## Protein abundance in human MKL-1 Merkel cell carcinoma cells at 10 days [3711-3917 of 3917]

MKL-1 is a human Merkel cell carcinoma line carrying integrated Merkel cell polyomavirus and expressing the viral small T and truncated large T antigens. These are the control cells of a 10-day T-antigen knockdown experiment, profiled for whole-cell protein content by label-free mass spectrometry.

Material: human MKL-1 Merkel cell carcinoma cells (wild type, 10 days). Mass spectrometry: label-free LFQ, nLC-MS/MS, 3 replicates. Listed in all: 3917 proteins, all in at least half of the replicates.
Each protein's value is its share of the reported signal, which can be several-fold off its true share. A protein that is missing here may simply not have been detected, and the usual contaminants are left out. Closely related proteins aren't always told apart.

3711. WDR13 (WD repeat-containing protein 13)	6 ppm, seen in 2 of 3
3712. IGSF8 (Immunoglobulin superfamily member 8)	6 ppm
3713. CDC42BPG (Serine/threonine-protein kinase MRCK gamma)	6 ppm, seen in 2 of 3
3714. ERCC1 (DNA excision repair protein ERCC-1)	6 ppm, seen in 2 of 3
3715. GPATCH1 (G patch domain-containing protein 1)	6 ppm
3716. PTBP3 (Polypyrimidine tract-binding protein 3)	6 ppm, seen in 2 of 3
3717. SAP30 (Histone deacetylase complex subunit SAP30)	6 ppm, seen in 2 of 3
3718. PPP6R2 (Serine/threonine-protein phosphatase 6 regulatory subunit 2)	6 ppm, seen in 2 of 3
3719. ERCC2 (General transcription and DNA repair factor IIH helicase subunit XPD)	5.9 ppm
3720. CHTF18 (Chromosome transmission fidelity protein 18 homolog)	5.9 ppm, seen in 2 of 3
3721. SERINC1 (Serine incorporator 1)	5.9 ppm, seen in 2 of 3
3722. GMNN (Geminin)	5.9 ppm, seen in 2 of 3
3723. CMC1 (COX assembly mitochondrial protein homolog)	5.9 ppm, seen in 2 of 3
3724. APBB1 (Amyloid beta precursor protein binding family B member 1)	5.8 ppm
3725. SGF29 (SAGA-associated factor 29)	5.8 ppm
3726. CCDC9 (Coiled-coil domain-containing protein 9)	5.8 ppm, seen in 2 of 3
3727. UBE2S (Ubiquitin-conjugating enzyme E2 S)	5.7 ppm, seen in 2 of 3
3728. ADGRL3 (Adhesion G protein-coupled receptor L3)	5.7 ppm
3729. YEATS4 (YEATS domain-containing protein 4)	5.7 ppm, seen in 2 of 3
3730. RUNDC3A (RUN domain-containing protein 3A)	5.7 ppm
3731. EHMT2 (Histone-lysine N-methyltransferase EHMT2)	5.7 ppm
3732. TRAPPC6B (Trafficking protein particle complex subunit 6B)	5.7 ppm, seen in 2 of 3
3733. GSK3B (Glycogen synthase kinase-3 beta)	5.7 ppm, seen in 2 of 3
3734. HTATIP2 (Protein HTATIP2)	5.7 ppm, seen in 2 of 3
3735. NDUFS6 (NADH dehydrogenase [ubiquinone] iron-sulfur protein 6, mitochondrial)	5.7 ppm, seen in 2 of 3
3736. RNF123 (E3 ubiquitin-protein ligase RNF123)	5.7 ppm
3737. ENO3 (Beta-enolase)	5.7 ppm, seen in 2 of 3
3738. HMGN1 (Non-histone chromosomal protein HMG-14)	5.6 ppm, seen in 2 of 3
3739. RAB3B (Ras-related protein Rab-3B)	5.6 ppm, seen in 2 of 3
3740. ELP4 (Elongator complex protein 4)	5.6 ppm
3741. HAUS6 (HAUS augmin-like complex subunit 6)	5.6 ppm, seen in 2 of 3
3742. MRPS7 (Small ribosomal subunit protein uS7m)	5.6 ppm, seen in 2 of 3
3743. OTUD4 (OTU domain-containing protein 4)	5.6 ppm, seen in 2 of 3
3744. CARMIL2 (Capping protein, Arp2/3 and myosin-I linker protein 2)	5.5 ppm
3745. KHK (Ketohexokinase)	5.5 ppm
3746. KDM6A/UTY (Lysine-specific demethylase 6A)	5.5 ppm
3747. SPECC1L (Cytospin-A)	5.5 ppm
3748. PKP4/CTNND2 (Plakophilin-4)	5.5 ppm, seen in 2 of 3
3749. TMEM41A (Transmembrane protein 41A)	5.5 ppm, seen in 2 of 3
3750. DYRK1A/DYRK1B (Dual specificity tyrosine-phosphorylation-regulated kinase 1A)	5.4 ppm, seen in 2 of 3
3751. PHACTR4 (Phosphatase and actin regulator 4)	5.4 ppm
3752. HOMER1 (Homer protein homolog 1)	5.3 ppm
3753. PALLD (Palladin)	5.3 ppm, seen in 2 of 3
3754. PRPF18 (Pre-mRNA-splicing factor 18)	5.3 ppm, seen in 2 of 3
3755. PIK3C3 (Phosphatidylinositol 3-kinase catalytic subunit type 3)	5.3 ppm, seen in 2 of 3
3756. GUSB (Beta-glucuronidase)	5.3 ppm
3757. RAB33A (Ras-related protein Rab-33A)	5.3 ppm, seen in 2 of 3
3758. RBM19 (Probable RNA-binding protein 19)	5.2 ppm
3759. GATAD2A (Transcriptional repressor p66-alpha)	5.2 ppm, seen in 2 of 3
3760. CADM1 (Cell adhesion molecule 1)	5.2 ppm, seen in 2 of 3
3761. CHCHD4 (Mitochondrial intermembrane space import and assembly protein 40)	5.2 ppm
3762. UTP18 (U3 small nucleolar RNA-associated protein 18 homolog)	5.2 ppm
3763. CDC42EP4 (Cdc42 effector protein 4)	5.2 ppm, seen in 2 of 3
3764. IFT46 (Intraflagellar transport protein 46 homolog)	5.2 ppm
3765. SRC (Proto-oncogene tyrosine-protein kinase Src)	5.1 ppm, seen in 2 of 3
3766. FBXW9 (F-box/WD repeat-containing protein 9)	5.1 ppm, seen in 2 of 3
3767. AKTIP (AKT-interacting protein)	5.1 ppm, seen in 2 of 3
3768. FAM114A2 (Protein FAM114A2)	5.1 ppm, seen in 2 of 3
3769. DCTN5 (Dynactin subunit 5)	5.1 ppm
3770. SLMAP (Sarcolemmal membrane-associated protein)	5.1 ppm, seen in 2 of 3
3771. DUSP22 (Dual specificity protein phosphatase 22)	5.1 ppm
3772. SELENBP1 (Methanethiol oxidase)	5 ppm
3773. CRYBG3 (Very large A-kinase anchor protein)	5 ppm, seen in 2 of 3
3774. TAF12 (Transcription initiation factor TFIID subunit 12)	5 ppm, seen in 2 of 3
3775. KIF3A (Kinesin-like protein KIF3A)	5 ppm, seen in 2 of 3
3776. ROCK2 (Rho-associated protein kinase 2)	5 ppm, seen in 2 of 3
3777. ATF7IP (Activating transcription factor 7-interacting protein 1)	5 ppm, seen in 2 of 3
3778. DYNC2H1 (Cytoplasmic dynein 2 heavy chain 1)	5 ppm
3779. DDX51 (ATP-dependent RNA helicase DDX51)	4.9 ppm, seen in 2 of 3
3780. NLRX1 (NLR family member X1)	4.9 ppm, seen in 2 of 3
3781. KNOP1 (Lysine-rich nucleolar protein 1)	4.8 ppm
3782. CPEB2/CPEB3 (Cytoplasmic polyadenylation element-binding protein 2)	4.8 ppm
3783. PEA15 (Astrocytic phosphoprotein PEA-15)	4.8 ppm, seen in 2 of 3
3784. PCDH11Y/PCDH11X (Protocadherin-11 Y-linked)	4.7 ppm, seen in 2 of 3
3785. KSR1 (Kinase suppressor of Ras 1)	4.7 ppm, seen in 2 of 3
3786. TMEM14C (Transmembrane protein 14C)	4.7 ppm, seen in 2 of 3
3787. PAWR (PRKC apoptosis WT1 regulator protein)	4.7 ppm
3788. RARS2 (Probable arginine--tRNA ligase, mitochondrial)	4.7 ppm, seen in 2 of 3
3789. TAF10 (Transcription initiation factor TFIID subunit 10)	4.7 ppm, seen in 2 of 3
3790. YIPF5 (Protein YIPF5)	4.6 ppm, seen in 2 of 3
3791. PRXL2B (Prostamide/prostaglandin F synthase)	4.6 ppm, seen in 2 of 3
3792. RREB1 (Ras-responsive element-binding protein 1)	4.6 ppm, seen in 2 of 3
3793. DCAF5 (DDB1- and CUL4-associated factor 5)	4.5 ppm, seen in 2 of 3
3794. DICER1 (Endoribonuclease Dicer)	4.5 ppm, seen in 2 of 3
3795. SRCAP (Helicase SRCAP)	4.5 ppm
3796. PIAS4 (E3 SUMO-protein ligase PIAS4)	4.5 ppm, seen in 2 of 3
3797. TMED3 (Transmembrane emp24 domain-containing protein 3)	4.5 ppm, seen in 2 of 3
3798. TUT7 (Terminal uridylyltransferase 7)	4.5 ppm, seen in 2 of 3
3799. ITFG1 (T-cell immunomodulatory protein)	4.5 ppm, seen in 2 of 3
3800. MAPDA (N6-Methyl-AMP deaminase)	4.4 ppm
3801. CD59 (CD59 glycoprotein)	4.4 ppm
3802. LRCH3 (DISP complex protein LRCH3)	4.4 ppm, seen in 2 of 3
3803. COMMD6 (COMM domain-containing protein 6)	4.4 ppm, seen in 2 of 3
3804. FAM234B (Protein FAM234B)	4.4 ppm
3805. CMIP (C-Maf-inducing protein)	4.3 ppm, seen in 2 of 3
3806. COMMD4 (COMM domain-containing protein 4)	4.3 ppm, seen in 2 of 3
3807. PWP1 (Periodic tryptophan protein 1 homolog)	4.3 ppm
3808. AFF4 (AF4/FMR2 family member 4)	4.3 ppm, seen in 2 of 3
3809. DPY19L1 (Protein C-mannosyl-transferase DPY19L1)	4.3 ppm, seen in 2 of 3
3810. TTL (Tubulin--tyrosine ligase)	4.2 ppm
3811. MTMR9 (Myotubularin-related protein 9)	4.2 ppm, seen in 2 of 3
3812. FANCD2 (Fanconi anemia group D2 protein)	4.2 ppm
3813. REPIN1 (DNA-binding protein REPIN1)	4.2 ppm
3814. RTL8C/RTL8A/RTL8B (Retrotransposon Gag-like protein 8C)	4.2 ppm, seen in 2 of 3
3815. WIZ (Protein Wiz)	4.2 ppm, seen in 2 of 3
3816. NCK1 (SH2/SH3 adapter protein NCK1)	4.2 ppm, seen in 2 of 3
3817. TAMM41 (Phosphatidate cytidylyltransferase, mitochondrial)	4.2 ppm
3818. PRKG2 (cGMP-dependent protein kinase 2)	4.2 ppm, seen in 2 of 3
3819. ESRRB (Steroid hormone receptor ERR2)	4.2 ppm
3820. GLE1 (mRNA export factor GLE1)	4.2 ppm, seen in 2 of 3
3821. CAMK1D (Calcium/calmodulin-dependent protein kinase type 1D)	4.2 ppm, seen in 2 of 3
3822. SPPL2B (Signal peptide peptidase-like 2B)	4.2 ppm
3823. SERPINI1 (Neuroserpin)	4.2 ppm
3824. FBXL20 (F-box/LRR-repeat protein 20)	4.2 ppm, seen in 2 of 3
3825. TSC2 (Tuberin)	4.2 ppm, seen in 2 of 3
3826. STX10 (Syntaxin-10)	4.2 ppm, seen in 2 of 3
3827. WBP4 (WW domain-binding protein 4)	4.1 ppm, seen in 2 of 3
3828. EMSY (BRCA2-interacting transcriptional repressor EMSY)	4.1 ppm
3829. PNO1 (RNA-binding protein PNO1)	4.1 ppm, seen in 2 of 3
3830. MAP3K4 (Mitogen-activated protein kinase kinase kinase 4)	4.1 ppm, seen in 2 of 3
3831. RAB33B (Ras-related protein Rab-33B)	4.1 ppm
3832. NPRL3 (GATOR1 complex protein NPRL3)	4.1 ppm, seen in 2 of 3
3833. KDM3A (Lysine-specific demethylase 3A)	4 ppm
3834. HLA-C (HLA class I histocompatibility antigen, C alpha chain)	4 ppm, seen in 2 of 3
3835. ACOT9 (Acyl-coenzyme A thioesterase 9, mitochondrial)	4 ppm, seen in 2 of 3
3836. FCF1 (rRNA-processing protein FCF1 homolog)	4 ppm, seen in 2 of 3
3837. TDRD7 (Tudor domain-containing protein 7)	4 ppm
3838. TM7SF2 (Delta(14)-sterol reductase TM7SF2)	4 ppm, seen in 2 of 3
3839. MPV17L2 (Mpv17-like protein 2)	3.9 ppm, seen in 2 of 3
3840. PHLDB2 (Pleckstrin homology-like domain family B member 2)	3.9 ppm, seen in 2 of 3
3841. JAG2 (Protein jagged-2)	3.9 ppm, seen in 2 of 3
3842. FAM98A (Protein FAM98A)	3.9 ppm, seen in 2 of 3
3843. MAPK7 (Mitogen-activated protein kinase 7)	3.9 ppm
3844. SP3 (Transcription factor Sp3)	3.8 ppm, seen in 2 of 3
3845. KDM4A (Lysine-specific demethylase 4A)	3.8 ppm, seen in 2 of 3
3846. BRAT1 (Integrator complex assembly factor BRAT1)	3.8 ppm, seen in 2 of 3
3847. MNAT1 (CDK-activating kinase assembly factor MAT1)	3.8 ppm
3848. ELF2 (ETS-related transcription factor Elf-2)	3.8 ppm
3849. TCEAL4 (Transcription elongation factor A protein-like 4)	3.8 ppm
3850. PARS2 (Probable proline--tRNA ligase, mitochondrial)	3.8 ppm, seen in 2 of 3
3851. RMC1 (Regulator of MON1-CCZ1 complex)	3.7 ppm, seen in 2 of 3
3852. NRXN1 (Neurexin-1)	3.7 ppm, seen in 2 of 3
3853. MRPL50 (Large ribosomal subunit protein mL50)	3.7 ppm, seen in 2 of 3
3854. FAM210B (Protein FAM210B, mitochondrial)	3.6 ppm, seen in 2 of 3
3855. BRD7 (Bromodomain-containing protein 7)	3.6 ppm, seen in 2 of 3
3856. GTPBP10 (GTP-binding protein 10)	3.6 ppm
3857. WDR46 (WD repeat-containing protein 46)	3.6 ppm, seen in 2 of 3
3858. MSMO1 (Methylsterol monooxygenase 1)	3.5 ppm
3859. AP1G2 (AP-1 complex subunit gamma-like 2)	3.5 ppm, seen in 2 of 3
3860. MVP (Major vault protein)	3.5 ppm
3861. PKN1 (Serine/threonine-protein kinase N1)	3.5 ppm, seen in 2 of 3
3862. CASP6 (Caspase-6)	3.5 ppm, seen in 2 of 3
3863. SFT2D3 (Vesicle transport protein SFT2C)	3.5 ppm, seen in 2 of 3
3864. CASC3 (Protein CASC3)	3.5 ppm, seen in 2 of 3
3865. ITPR1 (Inositol 1,4,5-trisphosphate-gated calcium channel ITPR1)	3.4 ppm, seen in 2 of 3
3866. P4HTM (Transmembrane prolyl 4-hydroxylase)	3.4 ppm
3867. IFT74 (Intraflagellar transport protein 74 homolog)	3.3 ppm
3868. EFR3A (Protein EFR3 homolog A)	3.3 ppm
3869. EDIL3 (EGF-like repeat and discoidin I-like domain-containing protein 3)	3.3 ppm
3870. LARP4 (La-related protein 4)	3.3 ppm, seen in 2 of 3
3871. ZNF121 (Zinc finger protein 121)	3.3 ppm
3872. SCAI (Protein SCAI)	3.3 ppm, seen in 2 of 3
3873. BACE1 (Beta-secretase 1)	3.3 ppm, seen in 2 of 3
3874. UTP23 (rRNA-processing protein UTP23 homolog)	3.2 ppm, seen in 2 of 3
3875. RELL1 (RELT-like protein 1)	3.2 ppm, seen in 2 of 3
3876. HLA-A (HLA class I histocompatibility antigen, A alpha chain)	3.1 ppm
3877. WRN (Bifunctional 3'-5' exonuclease/ATP-dependent helicase WRN)	3.1 ppm
3878. GTF2H2C/GTF2H2 (General transcription factor IIH subunit 2-like protein)	3 ppm, seen in 2 of 3
3879. SVIL (Supervillin)	3 ppm, seen in 2 of 3
3880. ANKZF1 (tRNA endonuclease ANKZF1)	2.9 ppm, seen in 2 of 3
3881. BUD23 (18S rRNA (guanine-N(7))-methyltransferase)	2.9 ppm, seen in 2 of 3
3882. BAP1 (Ubiquitin carboxyl-terminal hydrolase BAP1)	2.9 ppm, seen in 2 of 3
3883. DPH1 (2-(3-amino-3-carboxypropyl)histidine synthase subunit 1)	2.9 ppm
3884. HUS1 (Checkpoint protein HUS1)	2.9 ppm, seen in 2 of 3
3885. TMEM201 (Transmembrane protein 201)	2.8 ppm
3886. ZBED1 (E3 SUMO-protein ligase ZBED1)	2.8 ppm, seen in 2 of 3
3887. DUSP12 (Dual specificity protein phosphatase 12)	2.8 ppm, seen in 2 of 3
3888. ACAD10 (Acyl-CoA dehydrogenase family member 10)	2.7 ppm
3889. SLC16A3 (Monocarboxylate transporter 4)	2.7 ppm
3890. MED29 (Mediator of RNA polymerase II transcription subunit 29)	2.7 ppm, seen in 2 of 3
3891. KCMF1 (E3 ubiquitin-protein ligase KCMF1)	2.6 ppm, seen in 2 of 3
3892. MYO10 (Unconventional myosin-X)	2.6 ppm, seen in 2 of 3
3893. POLR2I (DNA-directed RNA polymerase II subunit RPB9)	2.5 ppm, seen in 2 of 3
3894. ZNF22 (Zinc finger protein 22)	2.5 ppm
3895. MPDZ (Multiple PDZ domain protein)	2.5 ppm, seen in 2 of 3
3896. DUSP3 (Dual specificity protein phosphatase 3)	2.5 ppm, seen in 2 of 3
3897. USP19 (Ubiquitin carboxyl-terminal hydrolase 19)	2.5 ppm, seen in 2 of 3
3898. FHIP2A (FHF complex subunit HOOK interacting protein 2A)	2.5 ppm
3899. PHLDB3 (Pleckstrin homology-like domain family B member 3)	2.4 ppm
3900. TMEM62 (Transmembrane protein 62)	2.4 ppm, seen in 2 of 3
3901. PRKD3/PRKD1 (Serine/threonine-protein kinase D3)	2.4 ppm, seen in 2 of 3
3902. MAU2 (MAU2 chromatid cohesion factor homolog)	2.3 ppm, seen in 2 of 3
3903. SCYL3 (Protein-associating with the carboxyl-terminal domain of ezrin)	2.1 ppm, seen in 2 of 3
3904. MCUB (Calcium uniporter regulatory subunit MCUb, mitochondrial)	2.1 ppm, seen in 2 of 3
3905. STC2 (Stanniocalcin-2)	2.1 ppm
3906. TRAFD1 (TRAF-type zinc finger domain-containing protein 1)	2.1 ppm
3907. PRR14L (Protein PRR14L)	2 ppm
3908. DGUOK (Deoxyguanosine kinase, mitochondrial)	2 ppm, seen in 2 of 3
3909. FASTKD2 (FAST kinase domain-containing protein 2, mitochondrial)	1.9 ppm, seen in 2 of 3
3910. SUDS3 (Sin3 histone deacetylase corepressor complex component SDS3)	1.9 ppm, seen in 2 of 3
3911. TRIO (Triple functional domain protein)	1.9 ppm, seen in 2 of 3
3912. PLEKHH3 (Pleckstrin homology domain-containing family H member 3)	1.8 ppm, seen in 2 of 3
3913. ARVCF (Splicing regulator ARVCF)	1.6 ppm, seen in 2 of 3
3914. CXCR4 (C-X-C chemokine receptor type 4)	1.6 ppm
3915. TTI2 (TELO2-interacting protein 2)	1.6 ppm, seen in 2 of 3
3916. TGOLN2 (Trans-Golgi network integral membrane protein 2)	1.4 ppm
3917. IFT122 (Intraflagellar transport protein 122 homolog)	1.2 ppm, seen in 2 of 3